Title: PF3D7_0624200 (SURP motif domain-containing protein), Plasmodium falciparum [C6KT78]

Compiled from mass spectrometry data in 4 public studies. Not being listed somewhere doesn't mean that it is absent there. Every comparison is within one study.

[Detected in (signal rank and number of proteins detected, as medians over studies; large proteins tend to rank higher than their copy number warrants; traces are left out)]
  cultured cells (Plasmodium falciparum with Homo sapiens): rank 620 of 2500 (1 study)
  gametocytes: rank 1800 of 4300 (1 study)
  cultured cells: rank 2000 of 3800 (2 studies, 1900 to 2100)
  asexual blood stage (Plasmodium falciparum with Homo sapiens): rank 3400 of 5900 (1 study)